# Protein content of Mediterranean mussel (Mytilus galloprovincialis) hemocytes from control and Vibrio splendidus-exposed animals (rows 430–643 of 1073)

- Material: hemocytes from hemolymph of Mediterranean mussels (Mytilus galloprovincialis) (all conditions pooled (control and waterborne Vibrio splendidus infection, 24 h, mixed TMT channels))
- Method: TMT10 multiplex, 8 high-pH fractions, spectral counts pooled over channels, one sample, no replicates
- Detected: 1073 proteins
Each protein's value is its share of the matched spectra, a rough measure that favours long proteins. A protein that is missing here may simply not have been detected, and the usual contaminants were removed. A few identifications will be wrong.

rank	symbol	description	share (ppm)
430	MGAL_10B032682	T-complex protein 1 subunit eta	650
431	MGAL_10B046480	Uncharacterized protein	650
432	MGAL_10B054552	Uncharacterized protein	650
433	MGAL_10B016271	Solute carrier family 25 (Mitochondrial phosphate transporter), member 23/24/25/41	650
434	MGAL_10B045626	Radixin	650
435	AM593_08880	Uncharacterized protein	650
436	MgC1q19	Putative C1q domain containing protein MgC1q19	650
437	MGAL_10B010943	Succinate--CoA ligase	650
438	MGAL_10B088877	Nascent polypeptide-associated complex subunit alpha	650
439	MGAL_10B048341	Adenylyl cyclase-associated protein	650
440	MGAL_10B051070	Proteasome subunit alpha type	650
441	MGAL_10B022994	Ubiquinol-cytochrome c reductase core subunit 2	650
442	MGAL_10B075356	60S ribosomal protein L32	650
443	MGAL_10B033427	Translocon-associated protein subunit delta	650
444	MGAL_10B087037	Splicing factor, arginine/serine-rich 4/5/6	650
445	MGAL_10B007810	Enolase-phosphatase E1	650
446	MGAL_10B070597	Cytochrome c oxidase subunit 5A, mitochondrial	650
447	MGAL_10B023883	Tyrosine-protein kinase	650
448	AM593_05886	Apextrin C-terminal domain-containing protein	650
449	MGAL_10B069453	Coronin	650
450	MGAL_10B092367A	TOM1-like protein 2	650
451	MGAL_10B004683	60S ribosomal protein L13	650
452	MGAL_10B021965	DUF547 domain-containing protein	650
453	MGAL_10B008809	Copine-8	650
454	MGAL_10B015778	Splicing factor, arginine/serine-rich 1/9	650
455	MGAL_10B092381A	Uncharacterized protein	650
456	MGAL_10B062823	protein-synthesizing GTPase	650
457	MGAL_10B069891	Uncharacterized protein	650
458	MGAL_10B089879	Plasminogen activator inhibitor 1 RNA-binding protein	650
459	MGAL_10B089656	Glycerol-3-phosphate dehydrogenase	650
460	MGAL_10B052237	Oligomycin sensitivity conferral protein	650
461	MGAL_10B016282	Ubiquitin-conjugating enzyme E2 variant	650
462	MGAL_10B043663	V-type proton ATPase subunit C	650
463	MGAL_10B084481	RNA-binding protein 4	650
464	MGAL_10B069296	Growth factor receptor-binding protein 2	650
465	MGAL_10B072756	C1q domain-containing protein	650
466	MGAL_10B049370	Glycoside hydrolase family 5 domain-containing protein	650
467	MGAL_10B049361	Sorting nexin	650
468	MGAL_10B002933	Endoplasmic reticulum resident protein 29	570
469	MGAL_10B008149	S-methyl-5'-thioadenosine phosphorylase	570
470	MGAL_10B015569	Uncharacterized protein	570
471	MGAL_10B070319	Uncharacterized protein	570
472	MGAL_10B048980	Mitochondria-eating protein C-terminal domain-containing protein	570
473	MGAL_10B089654	Elongation factor 1-beta	570
474	MGAL_10B012203	Phenylalanyl-tRNA synthetase beta chain	570
475	MGAL_10B082744	isocitrate dehydrogenase (NADP(+))	570
476	MGAL_10B024559	thioredoxin-dependent peroxiredoxin	570
477	MGAL_10B045046	Kinesin-like protein	570
478	MGAL_10B049017	Phospholipase A2	570
479	MGAL_10B077652	L-xylulose reductase	570
480	MGAL_10B071667	26S proteasome regulatory subunit T6	570
481	MGAL_10B054948	RNA-binding protein 4	570
482	MGAL_10B017926	Ribosomal protein L15	570
483	MGAL_10B041228	Prohibitin	570
484	MGAL_10B034037	dynamin GTPase	570
485	MGAL_10B034013	WAS/WASL-interacting protein	570
486	MGAL_10B008376	Glucosidase 2 subunit beta	570
487	AM593_06913	TLDc domain-containing protein	570
488	MGAL_10B051733	Tyrosine-protein kinase	570
489	MGAL_10B019760	Sorting nexin-2	570
490	MGAL_10B015393	Small ribosomal subunit protein uS13	570
491	MGAL_10B090850	asparagine--tRNA ligase	570
492	MGAL_10B022777	Uncharacterized protein	570
493	MGAL_10B048611	Endoplasmic reticulum transmembrane protein	570
494	MGAL_10B065576	Ornithine aminotransferase	570
495	MGAL_10B034282	Sulfhydryl light chain	570
496	MGAL_10B009980	Eukaryotic translation initiation factor 3 subunit M	570
497	AM593_05255	Uncharacterized protein	570
498	MGAL_10B016461	ATP synthase subunit b	570
499	MGAL_10B074677	Thioredoxin peroxidase	570
500	MGAL_10B071031	UTP--glucose-1-phosphate uridylyltransferase	570
501	MGAL_10B008954	Aconitate hydratase, mitochondrial	570
502	MGAL_10B088276	DUF4773 domain-containing protein	570
503	MGAL_10B082362	Cytochrome b561 domain-containing protein	570
504	MGAL_10B042352	Protein disulfide-isomerase	570
505	MGAL_10B062342	Arachidonate 5-lipoxygenase	570
506	MGAL_10B062815	Echinoderm microtubule-associated protein-like 1/2	570
507	MGAL_10B046651	Uncharacterized protein	570
508	MGAL_10B036827	Transcription factor BTF3	570
509	MGAL_10B079550	Large ribosomal subunit protein eL30	570
510	MGAL_10B088874	Uncharacterized protein	570
511	MGAL_10B050284	Galectin	570
512	MGAL_10B003874	Dynactin 2	570
513	MGAL_10B094417	Histidine triad (HIT) family protein	570
514	MGAL_10B012216	Pyruvate carboxylase	570
515	MGAL_10B036119	RNA-binding protein Musashi	570
516	MGAL_10B024300	P-type domain-containing protein	570
517	MGAL_10B079349	Heterogeneous nuclear ribonucleoprotein F/H	570
518	MGAL_10B093938	RuvB-like helicase	570
519	AM593_10491	peptidylprolyl isomerase	570
520	MGAL_10B038689	non-specific serine/threonine protein kinase	570
521	MGAL_10B029984	Molecular chaperone DnaK	570
522	MGAL_10B022200	Opine dehydrogenase domain-containing protein	570
523	MGAL_10B079845	NAD(P) transhydrogenase, mitochondrial	570
524	CAII	Carbonic anhydrase	570
525	MGAL_10B026929	40S ribosomal protein S27	570
526	MGAL_10B014494	Acyl-coenzyme A oxidase	570
527	MGAL_10B027472	AP-1 complex subunit beta-1	570
528	MGAL_10B029034	Elongin-B	570
529	MGAL_10B065519	Beta-arrestin	570
530	MgC1q87	Putative C1q domain containing protein MgC1q87	570
531	MGAL_10B045185	Formin-binding protein 1	570
532	MGAL_10B092482	Signal transducer and activator of transcription 5B	570
533	MGAL_10B021000	Proteasome subunit alpha type	570
534	MGAL_10B014175	Syntaxin-binding protein 1	570
535	MGAL_10B071833	20S proteasome subunit alpha 1	570
536	MGAL_10B003333	Large ribosomal subunit protein P1	570
537	MGAL_10B030257	Phosphoglycerate kinase	490
538	MGAL_10B045880	Histone H2A	490
539	MGAL_10B021156	40S ribosomal protein S26	490
540	MGAL_10B017705	60S ribosomal protein L27	490
541	MGAL_10B021340	Peptidyl-prolyl cis-trans isomerase	490
542	MGAL_10B091562	Centractin	490
543	MGAL_10B068796	Thioredoxin domain-containing protein	490
544	MGAL_10B023051	Ras homolog gene family, member A	490
545	MGAL_10B073910	Microsomal glutathione S-transferase 1	490
546	MGAL_10B071137	LIM domain-binding protein 3	490
547	MGAL_10B089442	UV excision repair protein RAD23	490
548	MGAL_10B005038	Syntenin-1	490
549	MGAL_10B063379	RNA helicase	490
550	MGAL_10B074313	Splicing factor, arginine/serine-rich 7	490
551	MgC1q2	Putative C1q domain containing protein MgC1q2	490
552	MGAL_10B007002	Uncharacterized protein	490
553	P82102	Myticin-B	490
554	MGAL_10B072261	C1q domain-containing protein	490
555	MGAL_10B070571	Uncharacterized protein	490
556	AM593_06463	Small ribosomal subunit protein eS28	490
557	FREP6	Fibrinogen-related protein 6	490
558	MGAL_10B050146	Polyadenylate-binding protein	490
559	MGAL_10B058394	Uncharacterized protein	490
560	MGAL_10B014351	Coatomer subunit beta	490
561	MGAL_10B027900	Wiskott-Aldrich syndrome protein family member	490
562	MGAL_10B084074	RNA-binding protein 8A	490
563	MGAL_10B081460	Integrin beta	490
564	MGAL_10B085998	Caprin-1	490
565	MGAL_10B092435	Y-box-binding protein 1	490
566	MGAL_10B051379	Aspartate--tRNA ligase, cytoplasmic	490
567	MGAL_10B003180	Small ribosomal subunit protein uS10	490
568	MGAL_10B032976	Wiskott-Aldrich syndrome protein	490
569	MGAL_10B085439	Uncharacterized protein	490
570	MgC1q3	Putative C1q domain containing protein MgC1q3	490
571	MGAL_10B093700	Splicing factor, proline- and glutamine-rich	490
572	MGAL_10B047648	Tripeptidyl-peptidase 2	490
573	MGAL_10B068460	C1q domain-containing protein	490
574	MGAL_10B052408	glutathione transferase	490
575	MGAL_10B048106	KY-like immunoglobulin-like domain-containing protein	490
576	MGAL_10B044391	Selenium-binding protein 1	490
577	MGAL_10B006939	Ras-related protein R-Ras2	490
578	MGAL_10B019187	WAP domain-containing protein	490
579	MGAL_10B052933	TLDc domain-containing protein	490
580	MGAL_10B002755	DnaJ homolog subfamily B member 11	490
581	MGAL_10B021220	Glucosamine-6-phosphate isomerase	490
582	MGAL_10B007446	Uncharacterized protein	490
583	MGAL_10B068449	non-specific serine/threonine protein kinase	490
584	MGAL_10B066677	Kynurenine---oxoglutarate transaminase / cysteine-S-conjugate beta-lyase / glutamine	490
585	MGAL_10B036561	Microtubule-associated protein Jupiter	490
586	AM593_07439	Prefoldin 6 subunit	490
587	MGAL_10B041568	Engulfment and cell motility protein 1	490
588	MGAL_10B077121	Thioredoxin domain-containing protein 12	490
589	MGAL_10B070386	RNA helicase	490
590	MGAL_10B070312	Band 7 domain-containing protein	490
591	MGAL_10B060207	26S proteasome regulatory subunit T4	490
592	MGAL_10B040088	Receptor-interacting serine/threonine-protein kinase 1	490
593	MGAL_10B017043	Cell division control protein 42	490
594	A0A3L5TV63	Fibrinogen-related protein	490
595	MGAL_10B015944	Heterogeneous nuclear ribonucleoprotein A1/A3	490
596	MGAL_10B043474	RNA-binding protein Musashi	490
597	MGAL_10B008018	Importin N-terminal domain-containing protein	490
598	MGAL_10B016072	Uncharacterized protein	490
599	MGAL_10B016071	Regulator of chromosome condensation	490
600	MGAL_10B088474	26S proteasome regulatory subunit RPN3	490
601	MGAL_10B046843	Beta-hexosaminidase	490
602	MGAL_10B067063	Glycogen synthase kinase 3 beta	490
603	MGAL_10B085500	VWFA domain-containing protein	490
604	MGAL_10B087404	Uncharacterized protein	490
605	MGAL_10B007301	Histone H1/5	490
606	MGAL_10B018325	Lysine-specific demethylase 8	490
607	MGAL_10B089913	Reverse transcriptase domain-containing protein	490
608	MGAL_10B017460	serine--tRNA ligase	490
609	MGAL_10B085964	EGF-like domain-containing protein	490
610	MGAL_10B081828	thioredoxin-disulfide reductase (NADPH)	490
611	MGAL_10B085656	Methenyltetrahydrofolate synthase domain-containing protein	490
612	MGAL_10B040707	CUB and sushi domain-containing protein	490
613	MGAL_10B041348	Large subunit ribosomal protein L11e	490
614	MGAL_10B055210	UDP-glucose:glycoprotein glucosyltransferase	490
615	MGAL_10B005902	Uncharacterized protein	490
616	MGAL_10B019254	Ras-related protein Rab-6A	490
617	MGAL_10B058865	Sulfide:quinone oxidoreductase, mitochondrial	490
618	MGAL_10B007185	Vesicle-associated membrane protein-associated protein A	410
619	MGAL_10B044412	Uncharacterized protein	410
620	MGAL_10B021537	L-dopachrome isomerase	410
621	MGAL_10B092380A	aldehyde dehydrogenase (NAD(+))	410
622	MGAL_10B048552	RRM domain-containing protein	410
623	MGAL_10B035905	Sorting nexin-3	410
624	MGAL_10B092201A	Formyltetrahydrofolate dehydrogenase	410
625	MGAL_10B053602	dynamin GTPase	410
626	MGAL_10B004490	Actin related protein 2/3 complex, subunit 3	410
627	MGAL_10B056091	Integrin-linked kinase	410
628	MGAL_10B046898	Protein kinase domain-containing protein	410
629	MGAL_10B092380B	aldehyde dehydrogenase (NAD(+))	410
630	F2XEX0	Caspase 3/7-2	410
631	MGAL_10B087432	Multifunctional fusion protein	410
632	MGAL_10B005102	EGF-like domain-containing protein	410
633	MGAL_10B079229	Signal transducing adaptor molecule	410
634	MGAL_10B006061	EF-hand domain-containing protein	410
635	MGAL_10B014075	Adenylate kinase	410
636	MGAL_10B028760	Nicotinate phosphoribosyltransferase	410
637	FREP2	Fibrinogen-related protein 2	410
638	MGAL_10B074676	VWFC domain-containing protein	410
639	MgC1q21	Putative C1q domain containing protein MgC1q21	410
640	MGAL_10B003478	Prefoldin subunit 2	410
641	MGAL_10B050807	Actin related protein 2/3 complex, subunit 1A/1B	410
642	MGAL_10B089353	non-specific serine/threonine protein kinase	410
643	MGAL_10B063693	Small nuclear ribonucleoprotein Sm D3	410